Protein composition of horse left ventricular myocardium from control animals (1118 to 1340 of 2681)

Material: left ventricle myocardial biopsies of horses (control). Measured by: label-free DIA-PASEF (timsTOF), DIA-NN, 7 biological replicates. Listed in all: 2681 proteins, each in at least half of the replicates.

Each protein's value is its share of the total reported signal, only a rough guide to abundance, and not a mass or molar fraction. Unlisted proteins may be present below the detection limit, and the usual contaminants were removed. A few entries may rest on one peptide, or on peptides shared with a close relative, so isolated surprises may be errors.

HNRNPR (Heteroous nuclear ribonucleoprotein R): 71 ppm; HNRNPK (Isoform of F6Q4Q1, Heteroous nuclear ribonucleoprotein K): 71 ppm; SCCPDH (Isoform of F6VHF2, Saccharopine dehydrogenase (putative)): 71 ppm; MRPS11 (Isoform of A0A9L0RR50, Mitochondrial ribosomal protein S11): 71 ppm, found in 6 of 7; ARSA (Arylsulfatase A): 71 ppm, found in 6 of 7; PACSIN3 (Protein kinase C and casein kinase substrate in neurons 3): 71 ppm; RPS3A (Small ribosomal subunit protein eS1): 71 ppm; CCT6A (Chaperonin containing TCP1 subunit 6A): 70 ppm.
TXNL1 (Isoform of F6WYZ3, Thioredoxin like 1): 70 ppm; CCT7 (Chaperonin containing TCP1 subunit 7): 70 ppm; THOP1 (Isoform of A0A9L0S214, Thimet oligopeptidase 1): 70 ppm; ACTN4 (Isoform of A0A3Q2GVL2, Actinin alpha 4): 70 ppm; NUDT5 (Nudix hydrolase 5): 70 ppm; IDO1 (Isoform of F6WI76, Indoleamine 2,3-dioxygenase 1): 70 ppm; DSP (Isoform of F6ZV64, Desmoplakin): 70 ppm; WDR77 (WD repeat domain 77): 70 ppm.
MRPL23 (Uncharacterized protein): 70 ppm, found in 6 of 7; RPS3 (Small ribosomal subunit protein uS3): 69 ppm; MAPK15 (Isoform of A0A9L0RBT6, mitogen-activated protein kinase): 69 ppm, found in 5 of 7; TKFC (Triokinase and FMN cyclase): 69 ppm, found in 6 of 7; PLG (Plasminogen): 69 ppm; PIR (Isoform of A0A3Q2IDW2, Pirin): 69 ppm; CHID1 (Isoform of A0A9L0RFS0, Chitinase domain containing 1): 69 ppm; MGST3 (Isoform of F6Z037, Microsomal glutathione S-transferase 3): 69 ppm.
PRMT5 (Protein arginine methyltransferase 5): 69 ppm; KRT2 (Isoform of F7BP93, IF rod domain-containing protein): 68 ppm; SLC4A1 (Anion exchange protein): 68 ppm; ATP6V1A (H(+)-transporting two-sector ATPase): 68 ppm; ALDH3A2 (Aldehyde dehydrogenase): 68 ppm; PSMB6 (Proteasome subunit beta): 68 ppm; PPP1R7 (Isoform of A0A9L0T576, Protein phosphatase 1 regulatory subunit 7): 68 ppm; HNRNPAB (Isoform of A0A9L0SWC0, Heteroous nuclear ribonucleoprotein A/B): 68 ppm.
TINAGL1 (Isoform of A0A9L0S2I3, Tubulointerstitial nephritis antigen like 1): 68 ppm; AP1M1 (Isoform of F7E1T6, Adaptor related protein complex 1 subunit mu 1): 68 ppm; ERAP1 (Isoform of A0A9L0QXU6, Aminopeptidase): 68 ppm; D2HGDH (Isoform of A0A3Q2HMV1, D-2-hydroxyglutarate dehydrogenase): 68 ppm; RPS16 (Isoform of F6Q4A3, Uncharacterized protein): 68 ppm; SERPING1 (Serpin family G member 1): 68 ppm; MAT2A (Isoform of A0A5F5PHL4, S-adenosylmethionine synthase): 68 ppm; A0A3Q2HLK6 (Acyl-CoA thioesterase 6): 67 ppm, found in 5 of 7.
RTCA (Isoform of F7BTC6, RNA 3'-terminal phosphate cyclase): 67 ppm; MTRF1L (Mitochondrial translation release factor 1 like): 67 ppm; YWHAQ (Tyrosine 3-monooxygenase/tryptophan 5-monooxygenase activation protein theta): 66 ppm; RBP4 (Retinol-binding protein 4): 66 ppm; PGM2L1 (Isoform of A0A9L0RZS5, Phosphoglucomutase 2 like 1): 66 ppm; RNASE4 (Isoform of F7ATC2, Ribonuclease A B1): 66 ppm; CARHSP1 (Isoform of A0A9L0SDF3, Calcium regulated heat stable protein 1): 66 ppm; CD36 (Isoform of F6U904, CD36 molecule): 66 ppm.
A0A3Q2HN80 (BolA family member 2): 66 ppm; DES (Isoform of A0A3Q2H6B4, Desmin): 66 ppm; RPS27L (40S ribosomal protein S27): 65 ppm, found in 6 of 7; LOC100065786 (Small ribosomal subunit protein eS17): 65 ppm; NAMPT (Nicotinamide phosphoribosyltransferase): 65 ppm; PITHD1 (PITH domain containing 1): 65 ppm; ITGB1 (Isoform of A0A9L0TG92, Integrin subunit beta 1): 65 ppm; EHD1 (EH domain containing 1): 65 ppm.
LOC100055297 (trypsin): 65 ppm; MRPL4 (Isoform of F6WYA2, Mitochondrial ribosomal protein L4): 65 ppm, found in 6 of 7; FETUB (Isoform of F6RRV1, Fetuin B): 64 ppm; NDUFA3 (Isoform of A0A9L0T7H8, NADH dehydrogenase [ubiquinone] 1 alpha subcomplex subunit 3): 64 ppm, found in 6 of 7; LOC106781327 (Isoform of A0A9L0T441, Equ c 2 allergen): 64 ppm; DCTN2 (Isoform of A0A9L0T5N9, Dynactin subunit 2): 64 ppm; BICC1 (Isoform of A0A9L0S1V8, BicC family RNA binding protein 1): 64 ppm, found in 6 of 7; CAP2 (Adenylyl cyclase-associated protein): 64 ppm.
MAPKAPK3 (MAPK activated protein kinase 3): 64 ppm; SBDS (Ribosome maturation protein SBDS): 64 ppm; LOC100070591 (NADP-dependent oxidoreductase domain-containing protein): 64 ppm; SLC8A1 (Solute carrier family 8 member A1): 64 ppm; PALMD (Isoform of A0A9L0R5U9, Palmdelphin): 64 ppm; PSMD1 (Isoform of A0A9L0RJ47, 26S proteasome non-ATPase regulatory subunit 1): 64 ppm; RANBP1 (RAN binding protein 1): 63 ppm; COPS4 (COP9 signalosome complex subunit 4): 63 ppm.
SMYD2 (SET and MYND domain containing 2): 63 ppm; HMBS (Isoform of A0A3Q2H2I1, hydroxymethylbilane synthase): 63 ppm; SBSPON (Isoform of A0A9L0TI04, Somatomedin B and thrombospondin type 1 domain containing): 63 ppm; S100A13 (Isoform of F6YZ13, S100 calcium binding protein A13): 63 ppm; XPNPEP3 (Isoform of A0A3Q2LR63, X-prolyl aminopeptidase 3): 63 ppm; SEPTIN10 (Septin 10): 62 ppm; PPM1B (protein-serine/threonine phosphatase): 62 ppm; VPS26A (Isoform of A0A9L0TPG2, Uncharacterized protein): 62 ppm.
CPPED1 (Isoform of A0A9L0STP2, Calcineurin like phosphoesterase domain containing 1): 62 ppm; HNRNPUL2 (Isoform of A0A9L0SV08, Heterogeneous nuclear ribonucleoprotein U like 2): 62 ppm; DHRS1 (Dehydrogenase/reductase 1): 62 ppm, found in 5 of 7; KLHL41 (Kelch like family member 41): 62 ppm; CAPN1 (Calpain 1): 62 ppm; ABHD14B (Isoform of A0A9L0TRM9, Abhydrolase domain containing 14B): 62 ppm; SETD7 (Isoform of F7A2C5, Histone-lysine N-methyltransferase SETD7): 62 ppm; PHYKPL (Isoform of F6ZIT3, 5-phosphohydroxy-L-lysine phospho-lyase): 62 ppm.
FOXRED1 (Isoform of A0A9L0S4Z5, FAD dependent oxidoreductase domain containing 1): 62 ppm; EIF3D (Eukaryotic translation initiation factor 3 subunit D): 62 ppm, found in 6 of 7; ABCE1 (Isoform of A0A3Q2I445, ATP binding cassette subfamily E member 1): 62 ppm; APOH (Beta-2-glycoprotein 1): 61 ppm; MGLL (Isoform of A0A9L0TN00, Monoglyceride lipase): 61 ppm; CUL3 (Isoform of A0A5F5Q1S8, Cullin 3): 61 ppm, found in 6 of 7; PNPO (Isoform of A0A9L0T9S0, Pyridoxamine 5'-phosphate oxidase): 61 ppm; SERPINA3 (Isoform of F6ZLR1, Serpin family A member 3): 61 ppm.
SET (SET nuclear proto-oncogene): 61 ppm; PPM1F (Protein phosphatase, Mg2+/Mn2+ dependent 1F): 61 ppm; PALM2AKAP2 (PALM2 and AKAP2 fusion): 61 ppm; COA3 (Uncharacterized protein): 61 ppm; SCLY (Isoform of A0A3Q2H2X8, Selenocysteine lyase): 61 ppm; GPS1 (Isoform of F6PQG5, G protein pathway suppressor 1): 61 ppm, found in 6 of 7; EHD4 (Isoform of A0A9L0RW84, EH domain containing 4): 60 ppm; ACSF3 (Isoform of F7DM96, Acyl-CoA synthetase family member 3): 60 ppm.
RAB2A (Isoform of A0A9L0T9H4, RAB2A, member RAS onco family): 60 ppm; NUDT14 (Isoform of F6XBX0, Nudix hydrolase 14): 60 ppm; NHLRC2 (Isoform of A0A9L0QZZ4, NHL repeat containing 2): 60 ppm; CPNE3 (Isoform of A0A3Q2I5V1, Copine 3): 60 ppm; CORO1B (Coronin): 60 ppm; PIN4 (Isoform of A0A9L0SJK0, Peptidyl-prolyl cis-trans isomerase): 60 ppm; ETFRF1 (Electron transfer flavoprotein regulatory factor 1): 60 ppm; FAM172A (Isoform of A0A3Q2IDV1, Family with sequence similarity 172 member A): 59 ppm, found in 5 of 7.
CACNA2D1 (Calcium voltage-gated channel auxiliary subunit alpha2delta 1): 59 ppm; TIMM8B (Mitochondrial import inner membrane translocase subunit): 59 ppm; H2AC16 (Histone H2A): 59 ppm; PKD1L3 (Polycystin 1 like 3, transient receptor potential channel interacting): 59 ppm, found in 4 of 7; MTCH2 (Isoform of A0A9L0SNN1, Mitochondrial carrier 2): 59 ppm; GMPS (Isoform of A0A9L0S3X9, Guanine monophosphate synthase): 59 ppm; L2HGDH (L-2-hydroxyglutarate dehydrogenase): 59 ppm; LRG1 (Leucine rich alpha-2-glycoprotein 1): 59 ppm.
PPAT (Isoform of A0A9L0RS18, Amidophosphoribosyltransferase): 59 ppm; WDR73 (Isoform of F6T4D2, WD repeat domain 73): 59 ppm; FAM136A (Protein FAM136A): 59 ppm; S100A12 (Protein S100): 59 ppm; VBP1 (Prefoldin subunit 3): 58 ppm; DTD1 (Isoform of A0A9L0T132, D-aminoacyl-tRNA deacylase): 58 ppm; HDAC1 (Histone deacetylase 1): 58 ppm; MT-ND4 (NADH-ubiquinone oxidoreductase chain 4): 58 ppm.
EIF3C (Eukaryotic translation initiation factor 3 subunit C): 58 ppm, found in 6 of 7; CAPNS1 (Isoform of F6RLT8, Calpain small subunit 1): 58 ppm; NAGK (Isoform of A0A3Q2HGK0, N-acetyl-D-glucosamine kinase): 57 ppm; RNH1 (Ribonuclease inhibitor): 57 ppm; CD5L (Isoform of A0A9L0TP99, CD5 molecule like): 57 ppm; MSI2 (Isoform of A0A3Q2HJP7, Musashi RNA binding protein 2): 57 ppm; ACAA1 (Acetyl-CoA acyltransferase 1): 57 ppm; ACOT9 (Acyl-CoA thioesterase 9): 57 ppm.
APIP (Methylthioribulose-1-phosphate dehydratase): 57 ppm; LIN7C (Lin-7 homolog C, crumbs cell polarity complex component): 57 ppm; FHIT (Isoform of A0A9L0STL1, Bis(5'-adenosyl)-triphosphatase): 57 ppm; NUDCD3 (Isoform of A0A3Q2I9Q1, NudC domain containing 3): 57 ppm, found in 4 of 7; PHKA1 (Phosphorylase b kinase regulatory subunit): 57 ppm; PITRM1 (Isoform of A0A9L0SK33, Pitrilysin metallopeptidase 1): 57 ppm; TJP1 (Isoform of A0A3Q2HI47, Tight junction protein 1): 57 ppm; GLNB2 (Globin B2): 57 ppm.
MTO1 (Mitochondrial tRNA translation optimization 1): 56 ppm; GATC (Glutamyl-tRNA(Gln) amidotransferase subunit C, mitochondrial): 56 ppm; ERP44 (Endoplasmic reticulum protein 44): 56 ppm; CYB5R3 (Isoform of A0A9L0SKQ3, Cytochrome b5 reductase 3): 56 ppm; BOLA1 (BolA family member 1): 56 ppm; LACTB (Lactamase beta): 56 ppm; PSME1 (Isoform of A0A9L0SQJ4, Proteasome activator subunit 1): 56 ppm; GGACT (Isoform of A0A9L0R2D2, Gamma-glutamylamine cyclotransferase): 56 ppm.
TMEM205 (Isoform of F7CLB0, Transmembrane protein 205): 56 ppm; BCAT1 (Isoform of A0A9L0T9P7, Branched-chain-amino-acid aminotransferase): 56 ppm, found in 6 of 7; SAMM50 (Isoform of F6WBL7, SAMM50 sorting and assembly machinery component): 56 ppm; VCAN (Isoform of A0A5F5Q0F6, Versican): 56 ppm; RPE (Ribulose-phosphate 3-epimerase): 56 ppm, found in 6 of 7; PPT1 (Palmitoyl-protein thioesterase 1): 55 ppm; DNAJA2 (DnaJ heat shock protein family (Hsp40) member A2): 55 ppm; THEM4 (Thioesterase superfamily member 4): 55 ppm.
RPL26 (Isoform of A0A9L0TE82, Uncharacterized protein): 55 ppm; GRSF1 (Isoform of F6YQT2, G-rich RNA sequence binding factor 1): 55 ppm; RAB3A (RAB3A, member RAS onco family): 55 ppm; ADAL (Adenosine deaminase like): 55 ppm; RBM8A (RNA-binding protein 8A): 55 ppm; AIMP1 (Isoform of A0A9L0SAW2, Aminoacyl tRNA synthetase complex interacting multifunctional protein 1): 55 ppm; NUP85 (Isoform of A0A9L0R940, Nuclear pore complex protein Nup85): 55 ppm, found in 6 of 7; F6Y457 (Glyceraldehyde-3-phosphate dehydrogenase): 55 ppm.
RTRAF (RNA transcription, translation and transport factor): 55 ppm; ITGA7 (Integrin subunit alpha 7): 55 ppm; CALU (Calumenin): 55 ppm; VPS26B (Isoform of F6USC4, VPS26 retromer complex component B): 55 ppm; GLS2 (glutaminase): 55 ppm; GMDS (Isoform of A0A9L0RI63, GDP-mannose 4,6-dehydratase): 54 ppm; MRPS18B (Isoform of F6ZJX8, Mitochondrial ribosomal protein S18B): 54 ppm, found in 6 of 7; CTTN (Isoform of F6WKM3, Cortactin): 54 ppm.
SHMT1 (Isoform of A0A9L0TGS9, Serine hydroxymethyltransferase): 54 ppm; LSM2 (U6 snRNA-associated Sm-like protein LSm2): 54 ppm; PDE1C (Isoform of A0A5F5PGC1, Phosphodiesterase): 54 ppm, found in 6 of 7; FARS2 (Isoform of A0A3Q2HSL9, phenylalanine--tRNA ligase): 54 ppm; SKIC8 (Isoform of A0A9L0T8K6, SKI8 subunit of superkiller complex): 54 ppm; QNG1 (Queuosine 5'-phosphate N-glycosylase/hydrolase): 54 ppm; MRPL19 (Large ribosomal subunit protein bL19m): 54 ppm, found in 6 of 7; PPIL1 (Isoform of F6ZB40, Peptidylprolyl isomerase like 1): 54 ppm.
DDX1 (ATP-dependent RNA helicase): 53 ppm; DNAH17 (Isoform of A0A9L0S2Z6, Dynein axonemal heavy chain 17): 53 ppm, found in 5 of 7; HYOU1 (Hypoxia up-regulated 1): 53 ppm; GFPT1 (Isoform of A0A9L0SRQ5, glutamine--fructose-6-phosphate transaminase (isomerizing)): 53 ppm; DBT (Dihydrolipoamide acetyltransferase component of pyruvate dehydrogenase complex): 53 ppm, found in 6 of 7; UBE2B (Ubiquitin conjugating enzyme E2 B): 53 ppm; SH3BGRL3 (SH3 domain binding glutamate rich protein like 3): 53 ppm; RPS2 (Isoform of F6Y739, Small ribosomal subunit protein uS5): 53 ppm.
SH3GLB2 (Isoform of A0A9L0RNE7, SH3 domain containing GRB2 like, endophilin B2): 53 ppm, found in 6 of 7; RPS23 (Ribosomal protein S23): 53 ppm, found in 6 of 7; FBLN2 (Fibulin 2): 53 ppm; PRTN3 (Proteinase 3): 53 ppm; PSMD8 (26S proteasome non-ATPase regulatory subunit 8): 53 ppm; PSMD7 (Isoform of F7C9D8, Proteasome 26S subunit, non-ATPase 7): 53 ppm; TECPR1 (Isoform of A0A9L0RPP0, Tectonin beta-propeller repeat containing 1): 53 ppm, found in 6 of 7; RABGGTA (Isoform of F6WEB8, Rab geranylgeranyltransferase subunit alpha): 53 ppm.
MAN2B1 (Alpha-mannosidase): 52 ppm; LOC100060547 (Isoform of F7BRM1, Microtubule associated protein 1 light chain 3 beta): 52 ppm; MRPL13 (Mitochondrial ribosomal protein L13): 52 ppm, found in 5 of 7; TLN2 (Isoform of F6YFZ7, Talin 2): 52 ppm, found in 6 of 7; NAPRT (Nicotinate phosphoribosyltransferase): 52 ppm; COPS2 (COP9 signalosome subunit 2): 52 ppm; EPDR1 (Isoform of F6QBJ2, Ependymin related 1): 52 ppm; C11orf68 (Isoform of A0A9L0RVH5, Chromosome 11 open reading frame 68): 52 ppm.
ERO1A (Isoform of A0A9L0SI63, Endoplasmic reticulum oxidoreductase 1 alpha): 52 ppm; A0A3Q2HPM0 (Uncharacterized protein): 52 ppm, found in 6 of 7; SNRPB (Isoform of A0A9L0RRE9, Small nuclear ribonucleoprotein-associated protein): 52 ppm; CHMP1A (Charged multivesicular body protein 1A): 52 ppm, found in 6 of 7; BGN (Biglycan): 52 ppm, found in 6 of 7; TAX1BP3 (Tax1-binding protein 3): 51 ppm; MYLK3 (Myosin light chain kinase 3): 51 ppm; DYNC1I1 (Isoform of F7C647, Dynein cytoplasmic 1 intermediate chain 1): 51 ppm.
TMEM65 (Isoform of A0A9L0RXU0, Transmembrane protein 65): 51 ppm; RPS13 (Ribosomal protein S13): 51 ppm; SEC14L2 (Isoform of F7DIB3, SEC14 like lipid binding 2): 51 ppm; ILF2 (Isoform of F6R7X1, Interleukin enhancer binding factor 2): 51 ppm; CLEC3B (C-type lectin domain family 3 member B): 51 ppm; LAMP1 (Isoform of A0A9L0TAL9, Lysosomal associated membrane protein 1): 51 ppm; A0A9L0QWQ1 (RNA-directed DNA polymerase): 51 ppm.